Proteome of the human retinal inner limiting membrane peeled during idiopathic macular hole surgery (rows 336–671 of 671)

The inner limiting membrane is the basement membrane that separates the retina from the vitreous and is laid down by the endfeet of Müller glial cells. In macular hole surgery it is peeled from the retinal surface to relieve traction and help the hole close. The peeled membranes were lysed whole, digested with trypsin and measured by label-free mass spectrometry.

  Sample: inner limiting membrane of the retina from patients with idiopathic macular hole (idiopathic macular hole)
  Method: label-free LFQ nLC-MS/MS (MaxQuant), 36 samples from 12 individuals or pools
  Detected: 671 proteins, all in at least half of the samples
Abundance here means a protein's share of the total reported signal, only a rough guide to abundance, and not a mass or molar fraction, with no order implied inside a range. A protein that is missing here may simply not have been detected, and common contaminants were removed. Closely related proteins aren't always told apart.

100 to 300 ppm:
Gene	Protein id	Protein name
CADM1	Q9BY67	Cell adhesion molecule 1
GNAO1	P09471	Guanine nucleotide-binding protein G(o) subunit alpha
GNAS	P63092	Guanine nucleotide-binding protein G(s) subunit alpha isoforms short
PGM2	Q96G03	Phosphopentomutase
PSMB3	P49720	Proteasome subunit beta type-3
SYPL1	Q16563	Synaptophysin-like protein 1

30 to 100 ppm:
Gene	Protein id	Protein name
A2M	P01023	Alpha-2-macroglobulin
ACTN1	P12814	Alpha-actinin-1
ACTR3	P61158	Actin-related protein 3
AHSG	P02765	Alpha-2-HS-glycoprotein
AK1	P00568	Adenylate kinase isoenzyme 1
AKAP12	Q02952	A-kinase anchor protein 12
ALAD	P13716	Delta-aminolevulinic acid dehydratase
ALDH7A1	P49419	Alpha-aminoadipic semialdehyde dehydrogenase
ANXA11	P50995	Annexin A11
ANXA4	P09525	Annexin A4
ANXA7	P20073	Annexin A7
AP2A1	O95782	AP-2 complex subunit alpha-1
AP2B1	P63010	AP-2 complex subunit beta
APEH	P13798	Acylamino-acid-releasing enzyme
APOH	P02749	Beta-2-glycoprotein 1
ARPC3	O15145	Actin-related protein 2/3 complex subunit 3
ARPC4	P59998	Actin-related protein 2/3 complex subunit 4
ATP1A3	P13637	Sodium/potassium-transporting ATPase subunit alpha-3
AXL	P30530	Tyrosine-protein kinase receptor UFO
C4A	P0C0L4	Complement C4-A
C9	P02748	Complement component C9
CAND1	Q86VP6	Cullin-associated NEDD8-dissociated protein 1
CAP1	Q01518	Adenylyl cyclase-associated protein 1
CAPNS1	P04632	Calpain small subunit 1
CAPNS2	Q96L46	Calpain small subunit 2
CAPZB	P47756	F-actin-capping protein subunit beta
CCT2	P78371	T-complex protein 1 subunit beta
CD63	P08962	CD63 antigen
CD82	P27701	CD82 antigen
CDH2	P19022	Cadherin-2
CKAP4	Q07065	Cytoskeleton-associated protein 4
CNN3	Q15417	Calponin-3
CNP	P09543	2',3'-cyclic-nucleotide 3'-phosphodiesterase
COL12A1	Q99715	Collagen alpha-1(XII) chain
COL14A1	Q05707	Collagen alpha-1(XIV) chain
COMT	P21964	Catechol O-methyltransferase
COTL1	Q14019	Coactosin-like protein
CPNE3	O75131	Copine-3
CRABP2	P29373	Cellular retinoic acid-binding protein 2
CST6	Q15828	Cystatin-M
CTSA	P10619	Lysosomal protective protein
CTSV	O60911	Cathepsin L2
CYB5B	O43169	Cytochrome b5 type B
CYB5R3	P00387	NADH-cytochrome b5 reductase 3
DCTN2	Q13561	Dynactin subunit 2
DDAH1	O94760	N(G),N(G)-dimethylarginine dimethylaminohydrolase 1
DDAH2	O95865	Putative hydrolase DDAH2
DMBT1	Q9UGM3	Scavenger receptor cysteine-rich domain-containing protein DMBT1
DNM1	Q05193	Dynamin-1
DPP3	Q9NY33	Dipeptidyl peptidase 3
EEF1D	P29692	Elongation factor 1-delta
EEF1G	P26641	Elongation factor 1-gamma
EFEMP1	Q12805	EGF-containing fibulin-like extracellular matrix protein 1
EIF4A1	P60842	Eukaryotic initiation factor 4A-I
EIF4A3	P38919	Eukaryotic initiation factor 4A-III
EIF6	P56537	Eukaryotic translation initiation factor 6
ENO2	P09104	Gamma-enolase
EPHX1	P07099	Epoxide hydrolase 1
ERLIN2	O94905	Erlin-2
EVA1C	P58658	Protein eva-1 homolog C
EVPL	Q92817	Envoplakin
EZR	P15311	Ezrin
F3	P13726	Tissue factor
FBLN1	P23142	Fibulin-1
FHL1	Q13642	Four and a half LIM domains protein 1
FLNC	Q14315	Filamin-C
FSCN1	Q16658	Fascin
GALE	Q14376	UDP-glucose 4-epimerase
GANAB	Q14697	Neutral alpha-glucosidase AB
GBA1	P04062	Lysosomal acid glucosylceramidase
GC	P02774	Vitamin D-binding protein
GDI1	P31150	Rab GDP dissociation inhibitor alpha
GIPC1	O14908	PDZ domain-containing protein GIPC1
GLO1	Q04760	Lactoylglutathione lyase
GLRX	P35754	Glutaredoxin-1
GM2A	P17900	Ganglioside GM2 activator
GPI	P06744	Glucose-6-phosphate isomerase
GPX4	P36969	Phospholipid hydroperoxide glutathione peroxidase GPX4
GSTM2	P28161	Glutathione S-transferase Mu 2
HEXB	P07686	Beta-hexosaminidase subunit beta
HLA-A	P04439	HLA class I histocompatibility antigen, A alpha chain
HLA-DRB1	P01911	HLA class II histocompatibility antigen, DRB1 beta chain
HNRNPA1L2/HNRNPA1	Q32P51	Heterogeneous nuclear ribonucleoprotein A1-like 2
HNRNPA3	P51991	Heterogeneous nuclear ribonucleoprotein A3
HNRNPC/HNRNPCL4/HNRNPCL1/…	P07910	Heterogeneous nuclear ribonucleoproteins C1/C2
HNRNPH2	P55795	Heterogeneous nuclear ribonucleoprotein H2
HRG	P04196	Histidine-rich glycoprotein
HSD17B4	P51659	Peroxisomal multifunctional enzyme type 2
HSPA9	P38646	Stress-70 protein, mitochondrial
HSPB6	O14558	Heat shock protein beta-6
HSPD1	P10809	60 kDa heat shock protein, mitochondrial
HSPE1	P61604	10 kDa heat shock protein, mitochondrial
IARS1	P41252	Isoleucine--tRNA ligase, cytoplasmic
ICAM1	P05362	Intercellular adhesion molecule 1
IDE	P14735	Insulin-degrading enzyme
IDH1	O75874	Isocitrate dehydrogenase [NADP] cytoplasmic
IGHA2	P01877	Immunoglobulin heavy constant alpha 2
IGHG3	P01860	Immunoglobulin heavy constant gamma 3
IGHV3-23/IGHV3-30	P01764	Immunoglobulin heavy variable 3-23
IGKV2D-28/IGKV2D-40/IGKV2-30	P01615	Immunoglobulin kappa variable 2D-28
IGKV4-1	P06312	Immunoglobulin kappa variable 4-1
IL1RN	P18510	Interleukin-1 receptor antagonist protein
IL36G	Q9NZH8	Interleukin-36 gamma
IQGAP1	P46940	Ras GTPase-activating-like protein IQGAP1
JCHAIN	P01591	Immunoglobulin J chain
KRT8	P05787	Keratin, type II cytoskeletal 8
LAMP2	P13473	Lysosome-associated membrane glycoprotein 2
LCN2	P80188	Neutrophil gelatinase-associated lipocalin
LCP1	P13796	Plastin-2
LRP1	Q07954	Prolow-density lipoprotein receptor-related protein 1
MAPK1	P28482	Mitogen-activated protein kinase 1
MARCKS	P29966	Myristoylated alanine-rich C-kinase substrate
MDH1	P40925	Malate dehydrogenase, cytoplasmic
MDH2	P40926	Malate dehydrogenase, mitochondrial
ME1	P48163	NADP-dependent malic enzyme
MYH14	Q7Z406	Myosin-14
MYO1E	Q12965	Unconventional myosin-Ie
NAPA	P54920	Alpha-soluble NSF attachment protein
NCKAP1	Q9Y2A7	Nck-associated protein 1
NCL	P19338	Nucleolin
NDRG1	Q92597	Protein NDRG1
NES	P48681	Nestin
NGFR	P08138	Tumor necrosis factor receptor superfamily member 16
NHERF1	O14745	Na(+)/H(+) exchange regulatory cofactor NHE-RF1
NPEPPS	P55786	Puromycin-sensitive aminopeptidase
NPM1	P06748	Nucleophosmin
NUDT5	Q9UKK9	ADP-sugar pyrophosphatase
NUTF2	P61970	Nuclear transport factor 2
OAF	Q86UD1	Out at first protein homolog
ORM1	P02763	Alpha-1-acid glycoprotein 1
PADI2	Q9Y2J8	Protein-arginine deiminase type-2
PAICS	P22234	Bifunctional phosphoribosylaminoimidazole carboxylase/phosphoribosylaminoimidazole succinocarboxamide synthetase
PARVA	Q9NVD7	Alpha-parvin
PCBP1	Q15365	Poly(rC)-binding protein 1
PCMT1	P22061	Protein-L-isoaspartate(D-aspartate) O-methyltransferase
PCYOX1	Q9UHG3	Prenylcysteine oxidase 1
PDCD6	O75340	Programmed cell death protein 6
PDCD6IP	Q8WUM4	Programmed cell death 6-interacting protein
PEPD	P12955	Xaa-Pro dipeptidase
PFKM	P08237	ATP-dependent 6-phosphofructokinase, muscle type
PGD	P52209	6-phosphogluconate dehydrogenase, decarboxylating
PLCD1	P51178	1-phosphatidylinositol 4,5-bisphosphate phosphodiesterase delta-1
PLS3	P13797	Plastin-3
PPIB	P23284	Peptidyl-prolyl cis-trans isomerase B
PPP2CB/PPP2CA	P62714	Serine/threonine-protein phosphatase 2A catalytic subunit beta isoform
PPP2R1A	P30153	Serine/threonine-protein phosphatase 2A 65 kDa regulatory subunit A alpha isoform
PRKAR2A	P13861	cAMP-dependent protein kinase type II-alpha regulatory subunit
PSMA2	P25787	Proteasome subunit alpha type-2
PSMA4	P25789	Proteasome subunit alpha type-4
PSMB4	P28070	Proteasome subunit beta type-4
PSMB5	P28074	Proteasome subunit beta type-5
PSMB6	P28072	Proteasome subunit beta type-6
PSME1	Q06323	Proteasome activator complex subunit 1
PTPRF	P10586	Receptor-type tyrosine-protein phosphatase F
QDPR	P09417	Dihydropteridine reductase
RAB1A	P62820	Ras-related protein Rab-1A
RAB2A/RAB2B	P61019	Ras-related protein Rab-2A
RACK1	P63244	Small ribosomal subunit protein RACK1
RAN	P62826	GTP-binding nuclear protein Ran
RAP1A	P62834	Ras-related protein Rap-1A
RHOA	P61586	Transforming protein RhoA
RNASE7	Q9H1E1	Ribonuclease 7
RNF213	Q63HN8	E3 ubiquitin-protein ligase RNF213
RNH1	P13489	Ribonuclease inhibitor
RPL12	P30050	Large ribosomal subunit protein uL11
RPN1	P04843	Dolichyl-diphosphooligosaccharide--protein glycosyltransferase subunit 1
RPS3	P23396	Small ribosomal subunit protein uS3
RPS4X	P62701	Small ribosomal subunit protein eS4, X isoform
RPS7	P62081	Small ribosomal subunit protein eS7
RS1	O15537	Retinoschisin
RSPO4	Q2I0M5	R-spondin-4
RTN3	O95197	Reticulon-3
S100A13	Q99584	Protein S100-A13
SCGB2A1	O75556	Mammaglobin-B
SERPINB1	P30740	Leukocyte elastase inhibitor
SERPINB13	Q9UIV8	Serpin B13
SERPINB2	P05120	Plasminogen activator inhibitor 2
SERPINB6	P35237	Serpin B6
SERPING1	P05155	Plasma protease C1 inhibitor
SKP1	P63208	S-phase kinase-associated protein 1
SLC16A1	P53985	Monocarboxylate transporter 1
SLC25A3	Q00325	Solute carrier family 25 member 3
SLC3A2	P08195	Amino acid transporter heavy chain SLC3A2
SLC44A2	Q8IWA5	Choline transporter-like protein 2
SNRPD3	P62318	Small nuclear ribonucleoprotein Sm D3
SSR1	P43307	Translocon-associated protein subunit alpha
TALDO1	P37837	Transaldolase
TGM2	P21980	Protein-glutamine gamma-glutamyltransferase 2
TIMP3	P35625	Metalloproteinase inhibitor 3
TMED10	P49755	Transmembrane emp24 domain-containing protein 10
TMED9	Q9BVK6	Transmembrane emp24 domain-containing protein 9
TMEM43	Q9BTV4	Transmembrane protein 43
TNS3	Q68CZ2	Tensin-3
TOLLIP	Q9H0E2	Toll-interacting protein
TPM3	P06753	Tropomyosin alpha-3 chain
TPP1	O14773	Tripeptidyl-peptidase 1
TPT1	P13693	Translationally-controlled tumor protein
TREX2	Q9BQ50	Three prime repair exonuclease 2
TRMT112	Q9UI30	Multifunctional methyltransferase subunit TRM112-like protein
TSPAN6	O43657	Tetraspanin-6
TUBA4A	P68366	Tubulin alpha-4A chain
TYMP	P19971	Thymidine phosphorylase
UBA1	P22314	Ubiquitin-like modifier-activating enzyme 1
UBE2N	P61088	Ubiquitin-conjugating enzyme E2 N
VAMP2	P63027	Vesicle-associated membrane protein 2
VAT1L	Q9HCJ6	Synaptic vesicle membrane protein VAT-1 homolog-like
VDAC2	P45880	Non-selective voltage-gated ion channel VDAC2
WDR1	O75083	WD repeat-containing protein 1

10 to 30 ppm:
Gene	Accession	Protein name
ACP1	P24666	Low molecular weight phosphotyrosine protein phosphatase
ACTR2	P61160	Actin-related protein 2
AGA	P20933	N(4)-(beta-N-acetylglucosaminyl)-L-asparaginase
AGR2/AGR3	O95994	Anterior gradient protein 2 homolog
AKR1C3	P42330	Aldo-keto reductase family 1 member C3
ANOS1	P23352	Anosmin-1
APP	P05067	Amyloid-beta precursor protein
ARL3	P36405	ADP-ribosylation factor-like protein 3
ATP2A2	P16615	Sarcoplasmic/endoplasmic reticulum calcium ATPase 2
ATP6V1A	P38606	V-type proton ATPase catalytic subunit A
BCAP31	P51572	B-cell receptor-associated protein 31
BLVRB	P30043	Flavin reductase (NADPH)
BPIFA1	Q9NP55	BPI fold-containing family A member 1
C1QBP	Q07021	Complement component 1 Q subcomponent-binding protein, mitochondrial
C4B	P0C0L5	Complement C4-B
CA14	Q9ULX7	Carbonic anhydrase 14
CAPN2	P17655	Calpain-2 catalytic subunit
CCT5	P48643	T-complex protein 1 subunit epsilon
CCT6A	P40227	T-complex protein 1 subunit zeta
CCT8	P50990	T-complex protein 1 subunit theta
CHST14	Q8NCH0	Carbohydrate sulfotransferase 14
CKMT1A	P12532	Creatine kinase U-type, mitochondrial
CMPK1	P30085	UMP-CMP kinase
COL15A1	P39059	Collagen alpha-1(XV) chain
COPB2	P35606	Coatomer subunit beta'
CRIP2	P52943	Cysteine-rich protein 2
CRKL	P46109	Crk-like protein
CTTN	Q14247	Src substrate cortactin
DAD1	P61803	Dolichyl-diphosphooligosaccharide--protein glycosyltransferase subunit DAD1
DDOST	P39656	Dolichyl-diphosphooligosaccharide--protein glycosyltransferase 48 kDa subunit
DDX39B/DDX39A	Q13838	Spliceosome RNA helicase DDX39B
DSTN	P60981	Destrin
EGFR	P00533	Epidermal growth factor receptor
EIF3I	Q13347	Eukaryotic translation initiation factor 3 subunit I
EIF4H	Q15056	Eukaryotic translation initiation factor 4H
EIF5A/EIF5AL1/EIF5A2	P63241	Eukaryotic translation initiation factor 5A-1
FBLN5	Q9UBX5	Fibulin-5
FBXO2	Q9UK22	F-box only protein 2
FERMT2	Q96AC1	Fermitin family homolog 2
FGF1	P05230	Fibroblast growth factor 1
GDPD3	Q7L5L3	Lysophospholipase D GDPD3
GLUD1/GLUD2	P00367	Glutamate dehydrogenase 1, mitochondrial
GNG2	P59768	Guanine nucleotide-binding protein G(I)/G(S)/G(O) subunit gamma-2
GNPDA1	P46926	Glucosamine-6-phosphate deaminase 1
GRB2	P62993	Growth factor receptor-bound protein 2
GRHPR	Q9UBQ7	Glyoxylate reductase/hydroxypyruvate reductase
GSTO1	P78417	Glutathione S-transferase omega-1
GYG1	P46976	Glycogenin-1
IGHM	P01871	Immunoglobulin heavy constant mu
IGHV3-48	P01763	Immunoglobulin heavy variable 3-48
IGKV3-11	P04433	Immunoglobulin kappa variable 3-11
IMPDH2	P12268	Inosine-5'-monophosphate dehydrogenase 2
ITGA2	P17301	Integrin alpha-2
IVL	P07476	Involucrin
KRT18	P05783	Keratin, type I cytoskeletal 18
LGALSL	Q3ZCW2	Galectin-related protein
LIMS1	P48059	LIM and senescent cell antigen-like-containing domain protein 1
LYPD3	O95274	Ly6/PLAUR domain-containing protein 3
MOXD1	Q6UVY6	DBH-like monooxygenase protein 1
MT-CO2	P00403	Cytochrome c oxidase subunit 2
NARS1	O43776	Asparagine--tRNA ligase, cytoplasmic
NCALD	P61601	Neurocalcin-delta
NPTN	Q9Y639	Neuroplastin
PBDC1	Q9BVG4	Protein PBDC1
PCBD1	P61457	Pterin-4-alpha-carbinolamine dehydratase
PFKL	P17858	ATP-dependent 6-phosphofructokinase, liver type
PFKP	Q01813	ATP-dependent 6-phosphofructokinase, platelet type
PFN2	P35080	Profilin-2
PGLS	O95336	6-phosphogluconolactonase
PGRMC2	O15173	Membrane-associated progesterone receptor component 2
PHGDH	O43175	D-3-phosphoglycerate dehydrogenase
PHPT1	Q9NRX4	14 kDa phosphohistidine phosphatase
PLBD1	Q6P4A8	Phospholipase B-like 1
PLG	P00747	Plasminogen
PPFIA1/PPFIA4/PPFIA2	Q13136	Liprin-alpha-1
PPP1CB	P62140	Serine/threonine-protein phosphatase PP1-beta catalytic subunit
PRDX4	Q13162	Peroxiredoxin-4
PSMA3	P25788	Proteasome subunit alpha type-3
PSMB2	P49721	Proteasome subunit beta type-2
PSMF1	Q92530	Proteasome inhibitor PI31 subunit
PTMA	P06454	Prothymosin alpha
RAB5C	P51148	Ras-related protein Rab-5C
RALA	P11233	Ras-related protein Ral-A
RPL14	P50914	Large ribosomal subunit protein eL14
RPL18	Q07020	Large ribosomal subunit protein eL18
RPL22	P35268	Large ribosomal subunit protein eL22
RPL7A	P62424	Large ribosomal subunit protein eL8
RUVBL1	Q9Y265	RuvB-like 1
S100A2	P29034	Protein S100-A2
S1PR1	P21453	Sphingosine 1-phosphate receptor 1
SCARB2	Q14108	Lysosome membrane protein 2
SCRN1	Q12765	Secernin-1
SELENBP1	Q13228	Methanethiol oxidase
SEPTIN11	Q9NVA2	Septin-11
SF3B3	Q15393	Splicing factor 3B subunit 3
SLC25A5	P05141	ADP/ATP translocase 2
SNAP91	O60641	Clathrin coat assembly protein AP180
SRSF7	Q16629	Serine/arginine-rich splicing factor 7
STIP1	P31948	Stress-induced-phosphoprotein 1
SUB1	P53999	Activated RNA polymerase II transcriptional coactivator p15
SYNCRIP	O60506	Heterogeneous nuclear ribonucleoprotein Q
TMT1A	Q9H8H3	Thiol S-methyltransferase TMT1A
TPM4	P67936	Tropomyosin alpha-4 chain
VSNL1	P62760	Visinin-like protein 1
VTA1	Q9NP79	Vacuolar protein sorting-associated protein VTA1 homolog
YOD1	Q5VVQ6	Ubiquitin thioesterase OTU1

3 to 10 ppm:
Gene	Accession	Protein
ATP5ME	P56385	ATP synthase F(0) complex subunit e, mitochondrial
CORO1A	P31146	Coronin-1A
CTNNA2	P26232	Catenin alpha-2
DDX3X/DDX3Y	O00571	ATP-dependent RNA helicase DDX3X
DYNLRB1/DYNLRB2	Q9NP97	Dynein light chain roadblock-type 1
FASN	P49327	Fatty acid synthase
GNA11	P29992	Guanine nucleotide-binding protein subunit alpha-11
HMGB1	P09429	High mobility group protein B1
ILK	Q13418	Scaffold protein ILK
NME1	P15531	Nucleoside diphosphate kinase A
PCBP2	Q15366	Poly(rC)-binding protein 2
RPL6	Q02878	Large ribosomal subunit protein eL6
STS	P08842	Steryl-sulfatase
TCP1	P17987	T-complex protein 1 subunit alpha
TECR	Q9NZ01	Very-long-chain enoyl-CoA reductase

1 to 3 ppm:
Gene	Accession	Description
DEFA3/DEFA1	P59666	Neutrophil defensin 3